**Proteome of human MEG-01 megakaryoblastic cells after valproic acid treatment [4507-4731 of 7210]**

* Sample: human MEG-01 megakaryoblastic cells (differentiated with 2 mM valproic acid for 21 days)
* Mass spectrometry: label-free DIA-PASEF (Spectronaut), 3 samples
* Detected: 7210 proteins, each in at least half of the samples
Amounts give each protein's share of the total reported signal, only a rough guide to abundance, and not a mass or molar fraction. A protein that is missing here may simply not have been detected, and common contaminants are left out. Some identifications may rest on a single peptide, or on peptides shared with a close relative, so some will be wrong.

Bisphosphoglycerate mutase (BPGM) [P07738]: 17 ppm; GPI-anchor transamidase component GPAA1 (GPAA1) [O43292]: 17 ppm; Leucine-rich repeat and calponin homology domain-containing protein 4 (LRCH4) [O75427]: 17 ppm; Nipped-B-like protein (NIPBL) [Q6KC79]: 17 ppm; Alpha-1,2-mannosyltransferase ALG9 (ALG9) [Q9H6U8]: 17 ppm; Guided entry of tail-anchored proteins factor CAMLG (CAMLG) [P49069]: 16 ppm; Iron-sulfur cluster assembly 1 homolog, mitochondrial (ISCA1) [Q9BUE6]: 16 ppm; Dystrobrevin alpha (DTNA) [Q9Y4J8]: 16 ppm; Sperm-associated antigen 7 (SPAG7) [O75391]: 16 ppm; Rho GTPase-activating protein 23 (ARHGAP23) [Q9P227]: 16 ppm; Glial fibrillary acidic protein (GFAP) [P14136]: 16 ppm; WD repeat domain phosphoinositide-interacting protein 2 (WIPI2) [Q9Y4P8]: 16 ppm; Lipoprotein lipase (LPL) [P06858]: 16 ppm; Splicing factor, suppressor of white-apricot homolog (SFSWAP) [Q12872]: 16 ppm.
Ceroid-lipofuscinosis neuronal protein 6 (CLN6) [Q9NWW5]: 16 ppm; Condensin complex subunit 2 (NCAPH) [Q15003]: 16 ppm; Kynurenine--oxoglutarate transaminase 1 (KYAT1) [Q16773]: 16 ppm; E3 ubiquitin-protein ligase TRIM41 (TRIM41) [Q8WV44]: 16 ppm; Peroxisomal bifunctional enzyme (EHHADH) [Q08426]: 16 ppm; Regulation of nuclear pre-mRNA domain-containing protein 2 (RPRD2) [Q5VT52]: 16 ppm; HAUS augmin-like complex subunit 6 (HAUS6) [Q7Z4H7]: 16 ppm; NADH-ubiquinone oxidoreductase chain 5 (MT-ND5) [P03915]: 16 ppm; Ectoderm-neural cortex protein 1 (ENC1) [O14682]: 16 ppm; Probable thioesterase PNKD (PNKD) [Q8N490]: 16 ppm; Probable tRNA(His) guanylyltransferase (THG1L) [Q9NWX6]: 16 ppm; Multivesicular body subunit 12B (MVB12B) [Q9H7P6]: 16 ppm; Solute carrier family 26 member 6 (SLC26A6) [Q9BXS9]: 16 ppm; Ubiquitin-conjugating enzyme E2 S (UBE2S) [Q16763]: 16 ppm.
Iron-sulfur cluster assembly enzyme ISCU (ISCU) [Q9H1K1]: 16 ppm; Dymeclin (DYM) [Q7RTS9]: 16 ppm; Vacuole membrane protein 1 (VMP1) [Q96GC9]: 16 ppm; Nucleoporin Nup37 (NUP37) [Q8NFH4]: 16 ppm; 1-phosphatidylinositol 4,5-bisphosphate phosphodiesterase gamma-1 (PLCG1) [P19174]: 16 ppm; Conserved oligomeric Golgi complex subunit 7 (COG7) [P83436]: 16 ppm; Mitochondrial nucleoid-associated protein 1 (MTNAP1) [Q9BSJ5]: 16 ppm; RNA/RNP complex-1-interacting phosphatase (DUSP11) [O75319]: 16 ppm; WD repeat-containing protein 7 (WDR7) [Q9Y4E6]: 16 ppm; Conserved oligomeric Golgi complex subunit 6 (COG6) [Q9Y2V7]: 16 ppm; Protein-tyrosine sulfotransferase 2 (TPST2) [O60704]: 16 ppm; Cytosolic Fe-S cluster assembly factor NUBP1 (NUBP1) [P53384]: 16 ppm; Protein Wiz (WIZ) [O95785]: 16 ppm; Protein kish-A (TMEM167A) [Q8TBQ9]: 16 ppm.
NF-kappa-B inhibitor-interacting Ras-like protein 2 (NKIRAS2) [Q9NYR9]: 16 ppm; Deoxyribonuclease TATDN3 (TATDN3) [Q17R31]: 16 ppm; Cytoplasmic 60S subunit biogenesis factor ZNF622 (ZNF622) [Q969S3]: 16 ppm; Serine/threonine-protein phosphatase 6 regulatory ankyrin repeat subunit A (ANKRD28) [O15084]: 16 ppm; Telomere-associated protein RIF1 (RIF1) [Q5UIP0]: 16 ppm; Integrator complex subunit 6-like (INTS6L) [Q5JSJ4]: 16 ppm; F-box only protein 7 (FBXO7) [Q9Y3I1]: 16 ppm; CMRF35-like molecule 8 (CD300A) [Q9UGN4]: 16 ppm; Ganglioside-induced differentiation-associated protein 2 (GDAP2) [Q9NXN4]: 16 ppm; NADH dehydrogenase [ubiquinone] 1 alpha subcomplex subunit 3 (NDUFA3) [O95167]: 16 ppm; Methylsterol monooxygenase 1 (MSMO1) [Q15800]: 16 ppm; Zinc finger protein 800 (ZNF800) [Q2TB10]: 16 ppm; Valine--tRNA ligase, mitochondrial (VARS2) [Q5ST30]: 16 ppm; Protein TASOR 2 (TASOR2) [Q5VWN6]: 16 ppm.
Arginyl-tRNA--protein transferase 1 (ATE1) [O95260]: 16 ppm; Peptidyl-prolyl cis-trans isomerase FKBP14 (FKBP14) [Q9NWM8]: 16 ppm; ER membrane protein complex subunit 5 (MMGT1) [Q8N4V1]: 16 ppm; Transmembrane 4 L6 family member 1 (TM4SF1) [P30408]: 16 ppm; SR-related and CTD-associated factor 8 (SCAF8) [Q9UPN6]: 16 ppm; Ubiquitin carboxyl-terminal hydrolase MINDY-2 (MINDY2) [Q8NBR6]: 16 ppm; Terminal uridylyltransferase 4 (TUT4) [Q5TAX3]: 16 ppm; Golgi pH regulator A (GPR89A/GPR89B) [B7ZAQ6]: 16 ppm; Tumor necrosis factor alpha-induced protein 8 (TNFAIP8) [O95379]: 16 ppm; Trafficking protein particle complex subunit 4 (TRAPPC4) [Q9Y296]: 16 ppm; CCR4-NOT transcription complex subunit 10 (CNOT10) [Q9H9A5]: 16 ppm; Probable RNA-binding protein EIF1AD (EIF1AD) [Q8N9N8]: 16 ppm; Methylmalonyl-CoA epimerase, mitochondrial (MCEE) [Q96PE7]: 16 ppm; Golgin subfamily A member 3 (GOLGA3) [Q08378]: 16 ppm.
Lethal(3)malignant brain tumor-like protein 3 (L3MBTL3) [Q96JM7]: 16 ppm; Kinesin-like protein KIF3B (KIF3B) [O15066]: 16 ppm; Inhibitor of nuclear factor kappa-B kinase subunit alpha (CHUK) [O15111]: 16 ppm; Dedicator of cytokinesis protein 5 (DOCK5) [Q9H7D0]: 16 ppm; Protein virilizer homolog (VIRMA) [Q69YN4]: 16 ppm; Apolipoprotein L1 (APOL1) [O14791]: 16 ppm; DNA polymerase subunit gamma-1 (POLG) [P54098]: 16 ppm; Proton-coupled zinc antiporter SLC30A1 (SLC30A1) [Q9Y6M5]: 16 ppm; Glutamate receptor ionotropic, NMDA 2D (GRIN2D) [O15399]: 16 ppm; Tetratricopeptide repeat protein 39B (TTC39B) [Q5VTQ0]: 16 ppm; DNA dC->dU-editing enzyme APOBEC-3C (APOBEC3C) [Q9NRW3]: 16 ppm; Zinc finger CCCH domain-containing protein 13 (ZC3H13) [Q5T200]: 16 ppm; Homeobox protein cut-like 1 (CUX1) [P39880]: 16 ppm; AP-1 complex subunit sigma-2 (AP1S2) [P56377]: 16 ppm.
TRAF family member-associated NF-kappa-B activator (TANK) [Q92844]: 16 ppm; Nuclear receptor-binding protein (NRBP1) [Q9UHY1]: 16 ppm; Glutathione S-transferase Mu 2 (GSTM2) [P28161]: 16 ppm; Exonuclease 3'-5' domain-containing protein 2 (EXD2) [Q9NVH0]: 16 ppm; Zinc finger protein 346 (ZNF346) [Q9UL40]: 16 ppm; Arf-GAP domain and FG repeat-containing protein 2 (AGFG2) [O95081]: 16 ppm; Mannose-1-phosphate guanylyltransferase regulatory subunit alpha (GMPPA) [Q96IJ6]: 16 ppm; RNA-binding protein 7 (RBM7) [Q9Y580]: 16 ppm; Fermitin family homolog 1 (FERMT1) [Q9BQL6]: 16 ppm; 7SK snRNA methylphosphate capping enzyme (MEPCE) [Q7L2J0]: 16 ppm; Gamma-parvin (PARVG) [Q9HBI0]: 16 ppm; Polycomb protein SUZ12 (SUZ12) [Q15022]: 16 ppm; Serine/threonine-protein phosphatase 2A 65 kDa regulatory subunit A beta isoform (PPP2R1B) [P30154]: 16 ppm; Signal recognition particle 19 kDa protein (SRP19) [P09132]: 16 ppm.
TGF-beta-activated kinase 1 and MAP3K7-binding protein 2 (TAB2) [Q9NYJ8]: 16 ppm; Peptidyl-glycine alpha-amidating monooxygenase (PAM) [P19021]: 16 ppm; Cathepsin Z (CTSZ) [Q9UBR2]: 16 ppm; DNA-directed RNA polymerases I, II, and III subunit RPABC4 (POLR2K) [P53803]: 16 ppm; UDP-glucose 6-dehydrogenase (UGDH) [O60701]: 16 ppm; Platelet-activating factor acetylhydrolase 2, cytoplasmic (PAFAH2) [Q99487]: 16 ppm; Death-associated protein 1 (DAP) [P51397]: 16 ppm; cAMP-dependent protein kinase catalytic subunit PRKX (PRKX) [P51817]: 16 ppm; Neuropilin-2 (NRP2) [O60462]: 15 ppm; Solute carrier family 12 member 9 (SLC12A9) [Q9BXP2]: 15 ppm; E3 ubiquitin-protein ligase TRIM38 (TRIM38) [O00635]: 15 ppm; Protein argonaute-3 (AGO3) [Q9H9G7]: 15 ppm; Solute carrier family 38 member 10 (SLC38A10) [Q9HBR0]: 15 ppm; Acidic fibroblast growth factor intracellular-binding protein (FIBP) [O43427]: 15 ppm.
Myc-associated zinc finger protein (MAZ) [P56270]: 15 ppm; Mitochondrial ubiquitin ligase activator of NFKB 1 (MUL1) [Q969V5]: 15 ppm; Protein LMBR1L (LMBR1L) [Q6UX01]: 15 ppm; Lanosterol 14-alpha demethylase (CYP51A1) [Q16850]: 15 ppm; SURP and G-patch domain-containing protein 2 (SUGP2) [Q8IX01]: 15 ppm; 26S proteasome non-ATPase regulatory subunit 10 (PSMD10) [O75832]: 15 ppm; Mediator of RNA polymerase II transcription subunit 23 (MED23) [Q9ULK4]: 15 ppm; Retinal rod rhodopsin-sensitive cGMP 3',5'-cyclic phosphodiesterase subunit delta (PDE6D) [O43924]: 15 ppm; Specifically androgen-regulated gene protein (SARG) [Q9BW04]: 15 ppm; Tumor necrosis factor receptor superfamily member 10B (TNFRSF10B) [O14763]: 15 ppm; SID1 transmembrane family member 2 (SIDT2) [Q8NBJ9]: 15 ppm; E3 SUMO-protein ligase CBX4 (CBX4) [O00257]: 15 ppm; Acylphosphatase-2 (ACYP2) [P14621]: 15 ppm; Solute carrier family 67 member A1 (SLC67A1) [Q96BI1]: 15 ppm.
Trafficking protein particle complex subunit 9 (TRAPPC9) [Q96Q05]: 15 ppm; Adenosine 5'-monophosphoramidase HINT3 (HINT3) [Q9NQE9]: 15 ppm; Casein kinase I isoform epsilon (CSNK1E) [P49674]: 15 ppm; Myeloid leukemia factor 2 (MLF2) [Q15773]: 15 ppm; Ephrin type-B receptor 2 (EPHB2) [P29323]: 15 ppm; COMM domain-containing protein 3 (COMMD3) [Q9UBI1]: 15 ppm; Arf-GAP with Rho-GAP domain, ANK repeat and PH domain-containing protein 3 (ARAP3) [Q8WWN8]: 15 ppm; Nuclear valosin-containing protein-like (NVL) [O15381]: 15 ppm; Zinc finger and BTB domain-containing protein 16 (ZBTB16) [Q05516]: 15 ppm; Wings apart-like protein homolog (WAPL) [Q7Z5K2]: 15 ppm; Serine/threonine-protein kinase RIO1 (RIOK1) [Q9BRS2]: 15 ppm; OTU domain-containing protein 4 (OTUD4) [Q01804]: 15 ppm; Vesicle transport through interaction with t-SNAREs homolog 1B (VTI1B) [Q9UEU0]: 15 ppm; Iduronate 2-sulfatase (IDS) [P22304]: 15 ppm.
SH3KBP1-binding protein 1 (SHKBP1) [Q8TBC3]: 15 ppm; Charged multivesicular body protein 2b (CHMP2B) [Q9UQN3]: 15 ppm; Muscleblind-like protein 2 (MBNL2) [Q5VZF2]: 15 ppm; Probable cysteine--tRNA ligase, mitochondrial (CARS2) [Q9HA77]: 15 ppm; tRNA-dihydrouridine(20) synthase [NAD(P)+]-like (DUS2) [Q9NX74]: 15 ppm; tRNA-queuosine alpha-mannosyltransferase (GTDC1) [Q4AE62]: 15 ppm; TOM1-like protein 2 (TOM1L2) [Q6ZVM7]: 15 ppm; Glycylpeptide N-tetradecanoyltransferase 2 (NMT2) [O60551]: 15 ppm; Hemoglobin subunit theta-1 (HBQ1) [P09105]: 15 ppm; Tyrosyl-DNA phosphodiesterase 2 (TDP2) [O95551]: 15 ppm; Insulin receptor (INSR) [P06213]: 15 ppm; Zinc finger and SCAN domain-containing protein 26 (ZSCAN26) [Q16670]: 15 ppm; Protein SERAC1 (SERAC1) [Q96JX3]: 15 ppm; Pre-mRNA-splicing factor SLU7 (SLU7) [O95391]: 15 ppm.
Deoxyribose-phosphate aldolase (DERA) [Q9Y315]: 15 ppm; Vacuolar protein sorting-associated protein 26C (VPS26C) [O14972]: 15 ppm; Retinol-binding protein 5 (RBP5) [P82980]: 15 ppm; Formin-like protein 3 (FMNL3) [Q8IVF7]: 15 ppm; Hamartin (TSC1) [Q92574]: 15 ppm; Ras-related protein Rap-2c (RAP2C) [Q9Y3L5]: 15 ppm; MRG/MORF4L-binding protein (MRGBP) [Q9NV56]: 15 ppm; A-kinase anchor protein 17A (AKAP17A) [Q02040]: 15 ppm; Cyclin-dependent kinase 17 (CDK17) [Q00537]: 15 ppm; Multiple C2 and transmembrane domain-containing protein 2 (MCTP2) [Q6DN12]: 15 ppm; Tubulin polymerization-promoting protein (TPPP) [O94811]: 15 ppm; Ufm1-specific protease 2 (UFSP2) [Q9NUQ7]: 15 ppm; Geranylgeranyl transferase type-2 subunit alpha (RABGGTA) [Q92696]: 15 ppm; Tyrosine-protein kinase ABL2 (ABL2) [P42684]: 15 ppm.
Nucleic acid dioxygenase ALKBH1 (ALKBH1) [Q13686]: 15 ppm; Ubiquitin-conjugating enzyme E2 R1 (CDC34) [P49427]: 15 ppm; Dynein axonemal assembly factor 5 (DNAAF5) [Q86Y56]: 15 ppm; Cell adhesion molecule 4 (CADM4) [Q8NFZ8]: 15 ppm; Serine hydrolase RBBP9 (RBBP9) [O75884]: 15 ppm; Mitogen-activated protein kinase kinase kinase kinase 2 (MAP4K2) [Q12851]: 15 ppm; Histone-lysine N-methyltransferase EHMT1 (EHMT1) [Q9H9B1]: 15 ppm; Centrosomal protein of 44 kDa (CEP44) [Q9C0F1]: 15 ppm; NEDD8 ultimate buster 1 (NUB1) [Q9Y5A7]: 15 ppm; Telomere length regulation protein TEL2 homolog (TELO2) [Q9Y4R8]: 15 ppm; Fibronectin type III and SPRY domain-containing protein 1 (FSD1) [Q9BTV5]: 15 ppm; Prefoldin subunit 5 (PFDN5) [Q99471]: 15 ppm; Transcription factor Sp3 (SP3) [Q02447]: 15 ppm; Ubiquitin carboxyl-terminal hydrolase 32 (USP32) [Q8NFA0]: 15 ppm.
Transmembrane protein 184C (TMEM184C) [Q9NVA4]: 15 ppm; 3-ketoacyl-CoA thiolase, peroxisomal (ACAA1) [P09110]: 15 ppm; Antiviral innate immune response effector IFIT1 (IFIT1) [P09914]: 15 ppm; Cyclic GMP-AMP phosphodiesterase SMPDL3A (SMPDL3A) [Q92484]: 15 ppm; N-alpha-acetyltransferase 40 (NAA40) [Q86UY6]: 15 ppm; Ras-related protein Rab-3B (RAB3B) [P20337]: 15 ppm; Inhibitor of nuclear factor kappa-B kinase subunit beta (IKBKB) [O14920]: 15 ppm; Thymidylate synthase (TYMS) [P04818]: 15 ppm; Sugar transporter SWEET1 (SLC50A1) [Q9BRV3]: 15 ppm; Dedicator of cytokinesis protein 1 (DOCK1) [Q14185]: 15 ppm; Transmembrane protein 209 (TMEM209) [Q96SK2]: 15 ppm; Spastin (SPAST) [Q9UBP0]: 15 ppm; Torsin-1A (TOR1A) [O14656]: 15 ppm; Disintegrin and metalloproteinase domain-containing protein 28 (ADAM28) [Q9UKQ2]: 15 ppm.
Activator of basal transcription 1 (ABT1) [Q9ULW3]: 15 ppm; Ras-related protein R-Ras2 (RRAS2) [P62070]: 15 ppm; Oxidized purine nucleoside triphosphate hydrolase (NUDT1) [P36639]: 15 ppm; Bax inhibitor 1 (TMBIM6) [P55061]: 15 ppm; Syntaxin-8 (STX8) [Q9UNK0]: 15 ppm; Interleukin-1 receptor antagonist protein (IL1RN) [P18510]: 15 ppm; Receptor-type tyrosine-protein phosphatase gamma (PTPRG) [P23470]: 15 ppm; 5'-AMP-activated protein kinase subunit beta-1 (PRKAB1) [Q9Y478]: 15 ppm; Mixed lineage kinase domain-like protein (MLKL) [Q8NB16]: 15 ppm; U6 snRNA-associated Sm-like protein LSm1 (LSM1) [O15116]: 15 ppm; WD repeat-containing protein 91 (WDR91) [A4D1P6]: 15 ppm; Neurogenic locus notch homolog protein 1 (NOTCH1) [P46531]: 15 ppm; NudC domain-containing protein 3 (NUDCD3) [Q8IVD9]: 15 ppm; Neurofilament heavy polypeptide (NEFH) [P12036]: 15 ppm.
Thioredoxin domain-containing protein 9 (TXNDC9) [O14530]: 15 ppm; Calcium uptake protein 1, mitochondrial (MICU1) [Q9BPX6]: 15 ppm; HLA class I histocompatibility antigen, alpha chain E (HLA-E) [P13747]: 15 ppm; 2-(3-amino-3-carboxypropyl)histidine synthase subunit 1 (DPH1) [Q9BZG8]: 15 ppm; Ubiquitin-conjugating enzyme E2 G1 (UBE2G1) [P62253]: 15 ppm; TBC1 domain family member 23 (TBC1D23) [Q9NUY8]: 15 ppm; Protein-L-isoaspartate O-methyltransferase domain-containing protein 1 (PCMTD1) [Q96MG8]: 15 ppm; Nuclear receptor coactivator 7 (NCOA7) [Q8NI08]: 15 ppm; Platelet-derived growth factor D (PDGFD) [Q9GZP0]: 15 ppm; Peptidyl-prolyl cis-trans isomerase NIMA-interacting 1 (PIN1) [Q13526]: 15 ppm; Nicotinamide/nicotinic acid mononucleotide adenylyltransferase 3 (NMNAT3) [Q96T66]: 15 ppm; Oligosaccharyltransferase complex subunit OSTC (OSTC) [Q9NRP0]: 15 ppm; 1-acyl-sn-glycerol-3-phosphate acyltransferase gamma (AGPAT3) [Q9NRZ7]: 15 ppm; Sodium/hydrogen exchanger 7 (SLC9A7) [Q96T83]: 15 ppm.
Semaphorin-4C (SEMA4C) [Q9C0C4]: 15 ppm.